## Saccharomyces cerevisiae NRM1 Transcription factor NRM1

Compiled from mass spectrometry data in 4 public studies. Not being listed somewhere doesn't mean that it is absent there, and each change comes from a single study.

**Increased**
- W303 Saccharomyces cerevisiae cells synchronized in G1 with alpha factor and released; nocodazole mitotic arrest (90 min) vs early S-phase (30 min) after release from G1: 1.5× (n=3)

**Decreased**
- Saccharomyces cerevisiae BY4741 cells; 2 h glycerol at 37°C vs glucose, wild type: 1.8× (n=4)
- clarified lysate of Saccharomyces cerevisiae BY4742 cells from log-phase culture; desiccated and rehydrated soluble fraction vs total lysate: 1.5× (n=3)

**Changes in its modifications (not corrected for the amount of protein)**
- S145 phosphorylation (P53718): Saccharomyces cerevisiae wild-type cells grown in synthetic dextrose complete medium; nitrogen starvation vs exponential growth, wild type: 2.5× lower (n=6)
- S157 phosphorylation (P53718): Saccharomyces cerevisiae wild-type cells grown in synthetic dextrose complete medium; nitrogen starvation vs exponential growth, wild type: 1.7× lower (n=6)
- S183 phosphorylation (P53718): Saccharomyces cerevisiae wild-type cells grown in synthetic dextrose complete medium; nitrogen starvation vs exponential growth, wild type: 4.1× lower (n=6)
- S234 phosphorylation (P53718): Saccharomyces cerevisiae wild-type cells grown in synthetic dextrose complete medium; nitrogen starvation vs exponential growth, wild type: 2.2× lower (n=6)
- S94 phosphorylation (P53718): Saccharomyces cerevisiae wild-type cells grown in synthetic dextrose complete medium; nitrogen starvation vs exponential growth, wild type: 3.2× lower (n=6)
- T163 phosphorylation (P53718): Saccharomyces cerevisiae wild-type cells grown in synthetic dextrose complete medium; nitrogen starvation vs exponential growth, wild type: 2.1× lower (n=6)
- T207 phosphorylation (P53718): W303 Saccharomyces cerevisiae cells synchronized in G1 with alpha factor and released; nocodazole mitotic arrest (90 min) vs early S-phase (30 min) after release from G1: 1.7× higher (n=3)
- T207 phosphorylation (P53718): Saccharomyces cerevisiae wild-type cells grown in synthetic dextrose complete medium; nitrogen starvation vs exponential growth, wild type: 2.5× lower (n=6)
- T231 phosphorylation (P53718): W303 Saccharomyces cerevisiae cells synchronized in G1 with alpha factor and released; nocodazole mitotic arrest (90 min) vs early S-phase (30 min) after release from G1: 2.7× higher (n=3)
- T231 phosphorylation (P53718): Saccharomyces cerevisiae wild-type cells grown in synthetic dextrose complete medium; nitrogen starvation vs exponential growth, wild type: 2.6× lower (n=6)